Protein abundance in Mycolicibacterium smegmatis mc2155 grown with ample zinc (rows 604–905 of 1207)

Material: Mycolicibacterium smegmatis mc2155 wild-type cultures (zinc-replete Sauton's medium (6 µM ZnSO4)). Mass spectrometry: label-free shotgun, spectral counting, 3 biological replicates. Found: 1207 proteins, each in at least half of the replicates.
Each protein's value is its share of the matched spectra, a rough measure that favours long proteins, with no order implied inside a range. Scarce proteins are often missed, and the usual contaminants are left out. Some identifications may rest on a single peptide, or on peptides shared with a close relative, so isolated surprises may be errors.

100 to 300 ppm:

| gene or accession | protein |
| --- | --- |
| aceE | Pyruvate dehydrogenase E1 component |
| acpS | Holo-[acyl-carrier-protein] synthase |
| ahpD | Alkyl hydroperoxide reductase AhpD |
| aroC | Chorismate synthase |
| aroG | Phospho-2-dehydro-3-deoxyheptonate aldolase AroG |
| atpFH | ATP synthase subunit b-delta |
| atpG | ATP synthase gamma chain |
| dcd | dCTP deaminase, dUMP-forming |
| dxr | 1-deoxy-D-xylulose 5-phosphate reductoisomerase |
| fadD32 | Long-chain-fatty-acid--AMP ligase FadD32 |
| fbiA | Phosphoenolpyruvate transferase |
| gatB | Aspartyl/glutamyl-tRNA(Asn/Gln) amidotransferase subunit B |
| glnA | Glutamine synthetase |
| gyrB | DNA gyrase subunit B |
| ilvE | Branched-chain-amino-acid aminotransferase |
| ispE | 4-diphosphocytidyl-2-C-methyl-D-erythritol kinase |
| menB | 1,4-dihydroxy-2-naphthoyl-CoA synthase |
| mpa | Proteasome-associated ATPase |
| mqo | Probable malate:quinone oxidoreductase |
| MSMEG_0002 | 6-phosphogluconate dehydrogenase, decarboxylating |
| MSMEG_0029 | Anthranilate synthase component 2 |
| MSMEG_0052 | Uncharacterized protein |
| MSMEG_0071 | ESX-1 secretion-associated protein EspK |
| MSMEG_0076 | Antigen MTB48 |
| MSMEG_0097 | Oxidoreductase, zinc-binding dehydrogenase family protein |
| MSMEG_0121 | Rhamnolipids biosynthesis 3-oxoacyl-[acyl-carrier-protein] reductase |
| MSMEG_0146 | Mosc domain protein |
| MSMEG_0216 | 3-hydroxyacyl-CoA dehydrogenase |
| MSMEG_0224 | O-methyltransferase MdmC |
| MSMEG_0240 | Uncharacterized protein |
| MSMEG_0242 | Haemophore haem-binding domain-containing protein |
| MSMEG_0260 | DNA-binding protein |
| MSMEG_0282 | Ethyl tert-butyl ether degradation protein EthD |
| MSMEG_0365 | DUF1023 domain-containing protein |
| MSMEG_0387 | Rmt2 protein |
| MSMEG_0415 | NADH-fmn oxidoreductase |
| MSMEG_0480 | Transcriptional regulator, GntR family protein |
| MSMEG_0491 | Transcriptional regulator, LacI family protein |
| MSMEG_0538 | Regulatory protein, MarR |
| MSMEG_0559 | Probable cold shock protein A |
| MSMEG_0632 | Uncharacterized protein |
| MSMEG_0636 | SnoaL-like domain-containing protein |
| MSMEG_0644 | Cupin domain protein |
| MSMEG_0695 | Isoniazid inductible protein IniA |
| MSMEG_0696 | Alanine-rich protein |
| MSMEG_0702 | Monooxygenase |
| MSMEG_0753 | DUF4878 domain-containing protein |
| MSMEG_0775 | Metallo-beta-lactamase superfamily protein |
| MSMEG_0823 | Septum formation-related domain-containing protein |
| MSMEG_0833 | Fis family transcriptional regulator |
| MSMEG_0877 | Dihydrodipicolinate synthase |
| MSMEG_0884 | Glyoxalase family protein |
| MSMEG_0890 | HD domain protein |
| MSMEG_0909 | Acyl-ACP thioesterase superfamily protein |
| MSMEG_0912 | 3-hydroxybutyryl-CoA dehydrogenase |
| MSMEG_0913 | Methoxy mycolic acid synthase 1 |
| MSMEG_0930 | Serine 3-dehydrogenase |
| MSMEG_0944 | DNA binding domain, excisionase family protein |
| MSMEG_1042 | Intersectin-EH binding protein Ibp1 |
| MSMEG_1048 | Probable enoyl-CoA hydratase EchA17 |
| MSMEG_1053 | Pyrrolo-quinoline quinone repeat domain-containing protein |
| MSMEG_1061 | Phosphohydrolase |
| MSMEG_1067 | VOC domain-containing protein |
| MSMEG_1076 | Acid stress chaperone HdeA |
| MSMEG_1157 | 3-oxoacyl-[acyl-carrier-protein] reductase MabA |
| MSMEG_1214 | Oxidoreductase |
| MSMEG_1295 | 5-hydroxyisourate hydrolase |
| MSMEG_1334 | Metallo-beta-lactamase family protein |
| MSMEG_1344 |  |
| MSMEG_1345 |  |
| MSMEG_1383 | Endonuclease IV |
| MSMEG_1393 | Threonine rich protein |
| MSMEG_1394 | Probable conserved transmembrane protein |
| MSMEG_1416 | Pyridine nucleotide-disulphide oxidoreductase |
| MSMEG_1417 | Glyoxalase family protein |
| MSMEG_1419 | Mitomycin antibiotics/polyketide fumonisin biosynthesis protein |
| MSMEG_1475 | Luciferase-like domain-containing protein |
| MSMEG_1550 | PduH protein |
| MSMEG_1578 | Peptidase M22, glycoprotease |
| MSMEG_1642 | ABC transporter, ATP-binding protein |
| MSMEG_1668 | Pyridoxamine 5'-phosphate oxidase family protein |
| MSMEG_1673 |  |
| MSMEG_1680 | Fimbrial assembly protein FimA |
| MSMEG_1681 | Endoribonuclease L-PSP superfamily protein |
| MSMEG_1737 | RNA pseudouridylate synthase |
| MSMEG_1743 | Fatty acid desaturase |
| MSMEG_1802 | ChaB protein |
| MSMEG_1804 | RNA polymerase sigma-F factor |
| MSMEG_1813 | Propionyl-CoA carboxylase beta chain |
| MSMEG_1822 | biotin--[biotin carboxyl-carrier protein] ligase |
| MSMEG_1826 | dTDP-RhA:a-D-GlcNAc-diphosphoryl polyprenol, a-3-L-rhamnosyl transferase |
| MSMEG_1832 | Exonuclease |
| MSMEG_1884 | Uncharacterized protein |
| MSMEG_1885 | 2Fe-2S iron-sulfur cluster binding domain protein |
| MSMEG_1887 | PASTA domain-containing protein |
| MSMEG_1891 | Abasic site processing protein |
| MSMEG_1939 | 6-O-methylguanine DNA methyltransferase, DNA binding domain subfamily protein |
| MSMEG_1940 | Hydrolase, alpha/beta fold family protein |
| MSMEG_1944 | Membrane protein |
| MSMEG_1957 | Hydrolase |
| MSMEG_2007 | HpcE protein |
| MSMEG_2065 | YceI like family protein |
| MSMEG_2080 | Acyl-CoA dehydrogenase |
| MSMEG_2081 | Acyl-CoA dehydrogenase |
| MSMEG_2123 |  |
| MSMEG_2127 | Uroporphyrin-III C-methyltransferase |
| MSMEG_2136 |  |
| MSMEG_2173 | GntR-family protein transcriptional regulator |
| MSMEG_2379 |  |
| MSMEG_2387 |  |
| MSMEG_2407 | Aldo-keto reductase MSMEG_2407/MSMEI_2346 |
| MSMEG_2430 |  |
| MSMEG_2476 | MarR family protein transcriptional regulatory protein |
| MSMEG_2538 | MarR-family protein transcriptional regulator |
| MSMEG_2580 |  |
| MSMEG_2596 | Peptidase C26 |
| MSMEG_2597 | Aldehyde dehydrogenase |
| MSMEG_2614 | ElaA protein |
| MSMEG_2625 |  |
| MSMEG_2628 |  |
| MSMEG_2666 | Multimeric flavodoxin WrbA |
| MSMEG_2700 | DUF3046 domain-containing protein |
| MSMEG_2739 | LGFP repeat protein |
| MSMEG_2753 | Transmembrane protein |
| MSMEG_2758 |  |
| MSMEG_2762 | inositol-phosphate phosphatase |
| MSMEG_2779 | DUF3000 domain-containing protein |
| MSMEG_2792 | Clp amino terminal domain protein |
| MSMEG_2923 | Dehydrogenase/reductase SDR family protein member 1 |
| MSMEG_2940 | Probable transcriptional regulatory protein MSMEG_2940/MSMEI_2866 |
| MSMEG_2976 |  |
| MSMEG_2983 | Secreted protein |
| MSMEG_2989 | LacI family protein transcriptional regulator |
| MSMEG_3013 | Transcriptional regulator family protein |
| MSMEG_3058 | Lipoprotein |
| MSMEG_3067 |  |
| MSMEG_3144 | Membrane protein |
| MSMEG_3171 | Uncharacterized protein |
| MSMEG_3173 | asparaginase |
| MSMEG_3209 |  |
| MSMEG_3214 | Restriction endonuclease |
| MSMEG_3220 |  |
| MSMEG_3246 | Transcriptional regulatory protein PdtaR |
| MSMEG_3247 | Branched-chain amino acid ABC transporter substrate-binding protein |
| MSMEG_3253 | SalK |
| MSMEG_3287 | Hydrolase, alpha/beta fold family protein |
| MSMEG_3358 | YaeQ protein |
| MSMEG_3435 | ParD-like antitoxin of type II toxin-antitoxin system |
| MSMEG_3477 | Possible inv protein |
| MSMEG_3528 | ErfK/YbiS/YcfS/YnhG family protein |
| MSMEG_3540 | Uncharacterized protein |
| MSMEG_3543 | Soluble secreted antigen MPT53 |
| MSMEG_3560 | VOC domain-containing protein |
| MSMEG_3571 | Acyl-coenzyme A thioesterase THEM4 |
| MSMEG_3628 | ComA operon protein 2 |
| MSMEG_3630 | Transcriptional repressor, CopY family protein |
| MSMEG_3646 | Transcriptional regulator, MerR family protein |
| MSMEG_3660 | Nitroreductase family deazaflavin-dependent oxidoreductase |
| MSMEG_3667 | Carboxylic ester hydrolase |
| MSMEG_3684 | Nuclear transport factor 2 (NTF2) domain family protein |
| MSMEG_3743 |  |
| MSMEG_3829 | Esterase |
| MSMEG_3845 | UPF0235 protein MSMEG_3845 |
| MSMEG_3872 | Precorrin-8X methylmutase |
| MSMEG_3881 | Proline dipeptidase |
| MSMEG_3918 | Uncharacterized protein |
| MSMEG_3935 | Sigma 54 modulation/S30EA ribosomal protein C-terminal domain-containing protein |
| MSMEG_3955 | Homotrimeric NAD(P)H:flavin mononucleotide oxidoreductase |
| MSMEG_3980 | Transcriptional regulator, GntR family protein |
| MSMEG_4088 | Transposase |
| MSMEG_4093 | Oxidoreductase, aldo/keto reductase family protein |
| MSMEG_4190 | 3'(2'),5-bisphosphonucleoside 3'(2')-phosphohydrolase |
| MSMEG_4232 |  |
| MSMEG_4251 | Cyclase/dehydrase |
| MSMEG_4278 |  |
| MSMEG_4296 | Protease |
| MSMEG_4308 | Tyrosine-protein kinase PtkA |
| MSMEG_4309 | protein-tyrosine-phosphatase |
| MSMEG_4328 | 3-oxoacyl-[acyl-carrier-protein] synthase 2 |
| MSMEG_4342 | Metallo-beta-lactamase family protein |
| MSMEG_4367 | Formamidase |
| MSMEG_4454 |  |
| MSMEG_4471 | MarR-family protein transcriptional regulator |
| MSMEG_4485 |  |
| MSMEG_4486 | Transcriptional regulator, ArsR family protein |
| MSMEG_4579 | Phosphoglycerate mutase family protein |
| MSMEG_4598 |  |
| MSMEG_4647 | Carbohydrate kinase, PfkB, putative |
| MSMEG_4659 | GntR-family protein transcriptional regulator |
| MSMEG_4672 |  |
| MSMEG_4673 |  |
| MSMEG_4700 |  |
| MSMEG_4709 | Enoyl-CoA hydratase |
| MSMEG_4757 | Fatty acid synthase |
| MSMEG_4884 | Uncharacterized protein |
| MSMEG_4909 | Uncharacterized protein |
| MSMEG_4922 | ATP/GTP-binding protein |
| MSMEG_4934 | Corrinoid adenosyltransferase |
| MSMEG_4954 |  |
| MSMEG_4966 | CalU12 protein |
| MSMEG_4967 | Luciferase-like domain-containing protein |
| MSMEG_4973 | Glyoxalase/bleomycin resistance protein/dioxygenase |
| MSMEG_4974 | Rrf2 family protein (Putative transcriptional regulator) |
| MSMEG_4977 | 3'(2'),5-bisphosphonucleoside 3'(2')-phosphohydrolase |
| MSMEG_4985 | Beta-carbonic anhydrase 1 |
| MSMEG_5029 | Alkanal monooxygenase alpha chain |
| MSMEG_5037 | Oxidoreductase, FAD-binding |
| MSMEG_5042 |  |
| MSMEG_5058 | Trehalose import ATP-binding protein SugC |
| MSMEG_5089 | Uncharacterized protein |
| MSMEG_5121 | Aminotransferase |
| MSMEG_5130 | Probable monoacyl phosphatidylinositol tetramannoside-binding protein LpqW |
| MSMEG_5169 | DUF5302 domain-containing protein |
| MSMEG_5174 | HTH-type transcriptional regulator MSMEG_5174/MSMEI_5040 |
| MSMEG_5212 | Uncharacterized protein |
| MSMEG_5217 | Uncharacterized protein |
| MSMEG_5236 | Dienelactone hydrolase family protein |
| MSMEG_5239 |  |
| MSMEG_5243 | Helix-turn-helix motif |
| MSMEG_5292 | PASTA domain-containing protein |
| MSMEG_5376 | Peptidase |
| MSMEG_5401 | Polyketide cyclase / dehydrase and lipid transport |
| MSMEG_5405 | Transcriptional regulator, ArsR family protein |
| MSMEG_5450 |  |
| MSMEG_5452 | DUF5642 domain-containing protein |
| MSMEG_5511 | von Willebrand factor, type A |
| MSMEG_5552 | Uncharacterized protein |
| MSMEG_5611 | Spore protein |
| MSMEG_5615 | DUF985 domain-containing protein |
| MSMEG_5634 | Toxin |
| MSMEG_5671 | YbaK/prolyl-tRNA synthetase associated region |
| MSMEG_5684 |  |
| MSMEG_5685 | DNA-binding protein |
| MSMEG_5690 | Cyclase/dehydrase |
| MSMEG_5703 |  |
| MSMEG_5715 | Luciferase-like domain-containing protein |
| MSMEG_5734 | Alpha-methylacyl-CoA racemase |
| MSMEG_5738 | UBP-type domain-containing protein |
| MSMEG_5752 | Knr4/Smi1-like domain-containing protein |
| MSMEG_5766 | DUF732 domain-containing protein |
| MSMEG_5773 | Fatty acid desaturase |
| MSMEG_5778 | Alcohol dehydrogenase, zinc-binding |
| MSMEG_5875 | Uncharacterized protein |
| MSMEG_5887 | Intersectin-EH binding protein Ibp1 |
| MSMEG_5898 | Virulence factor Mce family protein |
| MSMEG_5913 | Dioxygenase |
| MSMEG_5988 | Uncharacterized protein |
| MSMEG_6043 |  |
| MSMEG_6073 | Uncharacterized tRNA/rRNA methyltransferase MSMEG_6073/MSMEI_5913 |
| MSMEG_6075 |  |
| MSMEG_6127 | Anti-sigma factor antagonist |
| MSMEG_6158 | Uncharacterized protein |
| MSMEG_6185 | NTP pyrophosphohydrolase |
| MSMEG_6210 | Phosphodiesterase |
| MSMEG_6212 | Hemerythrin HHE cation binding domain subfamily protein, putative |
| MSMEG_6227 | Transcriptional regulator, PadR family protein |
| MSMEG_6242 | Methanol:N,N-dimethyl-4-nitrosoaniline oxidoreductase |
| MSMEG_6251 | PknH-like extracellular domain-containing protein |
| MSMEG_6253 | Fur family protein transcriptional regulator |
| MSMEG_6277 |  |
| MSMEG_6329 | Glycolipid-binding family protein |
| MSMEG_6352 | DUF4334 domain-containing protein |
| MSMEG_6353 | Delta3,5-delta2,4-dienoyl-CoA isomerase |
| MSMEG_6380 | WXG100 family type VII secretion target |
| MSMEG_6399 | Antigen 85-C |
| MSMEG_6451 | Transcriptional regulator, ArsR family protein |
| MSMEG_6457 | Oxidoreductase molybdopterin binding domain, putative |
| MSMEG_6476 | Large secreted protein |
| MSMEG_6521 | ABC-type quaternary amine transporter |
| MSMEG_6567 | Iron-dependent peroxidase |
| MSMEG_6569 | Secreted protein |
| MSMEG_6575 | Beta-lactamase |
| MSMEG_6665 | Integral membrane protein |
| MSMEG_6678 | Uncharacterized protein |
| MSMEG_6749 | Zinc-ribbon 15 domain-containing protein |
| MSMEG_6757 | Glycerol operon regulatory protein |
| MSMEG_6761 | Glycerol-3-phosphate dehydrogenase |
| MSMEG_6779 | Mycothiol-dependent maleylpyruvate isomerase metal-binding domain-containing protein |
| MSMEG_6802 | ABC transporter ATP-binding protein |
| MSMEG_6886 | Transcriptional regulator |
| MSMEG_6945 |  |
| mutT1 | 8-oxo-(d)GTP phosphatase |
| mycP1 | Mycosin-1 |
| obg | GTPase Obg |
| otsA | Trehalose-6-phosphate synthase |
| pgi | Glucose-6-phosphate isomerase |
| pknB | Serine/threonine-protein kinase PknB |
| pnp | Polyribonucleotide nucleotidyltransferase |
| prcB | Proteasome subunit beta |
| proA | Gamma-glutamyl phosphate reductase |
| psd | Phosphatidylserine decarboxylase proenzyme |
| pup | Prokaryotic ubiquitin-like protein Pup |
| pyrH | Uridylate kinase |
| recA | Protein RecA |
| rimM | Ribosome maturation factor RimM |
| rmlD | dTDP-4-dehydrorhamnose reductase |
| rpoC | DNA-directed RNA polymerase subunit beta' |
| secA1 | Protein translocase subunit SecA 1 |
| tatB | Sec-independent protein translocase protein TatB |
| vapB | Antitoxin VapB |
| whiA | Probable cell division protein WhiA |
| xypA | Xylitol-binding protein |